# Akkermansia muciniphila lpxD, UDP-3-O-acylglucosamine N-acyltransferase [B2UND2]

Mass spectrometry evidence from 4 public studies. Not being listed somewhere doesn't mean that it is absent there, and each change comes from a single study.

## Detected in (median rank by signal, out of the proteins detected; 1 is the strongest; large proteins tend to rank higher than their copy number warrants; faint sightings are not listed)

cultured cells	rank 890 of 1400 (3 studies, 400 to 980)

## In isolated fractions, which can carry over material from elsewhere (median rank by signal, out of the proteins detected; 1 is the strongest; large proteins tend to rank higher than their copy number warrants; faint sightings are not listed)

cultured cells, extracellular vesicles	rank 230 of 1200 (1 study)

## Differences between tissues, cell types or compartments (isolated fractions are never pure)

extracellular vesicles vs EV-free supernatant [secreted fractions of Akkermansia muciniphila culture medium]: 3.7× higher (n=3)